# folB (7,8-dihydroneopterin aldolase) in Pseudomonas aeruginosa [Q9I5V5]

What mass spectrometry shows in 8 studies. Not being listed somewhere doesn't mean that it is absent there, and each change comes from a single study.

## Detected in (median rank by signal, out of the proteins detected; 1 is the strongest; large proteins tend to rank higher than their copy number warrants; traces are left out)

* pellicle biofilm  rank 1100 of 1800 (1 study)
* cultured cells  rank 2000 of 3900 (5 studies, 1600 to 2700)
* cultured cells (Pseudomonas aeruginosa with Pseudomonas phage phiKZ)  rank 1900 of 3000 (2 studies, 1800 to 2000)

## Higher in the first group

* oxaborole-resistant mutant 5 vs wild type, in Pseudomonas aeruginosa cultured in LB medium to early stationary phase: quantified only in Mutant 5 (n=4)
* oxaborole-resistant mutant 7 vs wild type, in Pseudomonas aeruginosa cultured in LB medium to early stationary phase: quantified only in Mutant 7 (n=4)
* oxaborole-resistant mutant 11 vs wild type, in Pseudomonas aeruginosa cultured in LB medium to early stationary phase: quantified only in Mutant 11 (n=4)